Title: 5564545, Proteasome subunit alpha type, Aedes aegypti [Q1HQN1]

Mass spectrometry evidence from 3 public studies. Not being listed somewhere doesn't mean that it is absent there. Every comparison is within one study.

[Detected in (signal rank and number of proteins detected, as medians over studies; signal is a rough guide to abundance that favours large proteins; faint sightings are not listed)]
Aag-2 cells | #330 of 1400 (1 study)
Aag-2 cells (Aedes aegypti with Chikungunya virus) | #330 of 1300 (1 study)
embryo (Aedes aegypti with Wolbachia pipientis) | #310 of 1000 (1 study)
testis (Aedes aegypti with Wolbachia pipientis) | #550 of 2400 (1 study)
larva | #350 of 860 (1 study)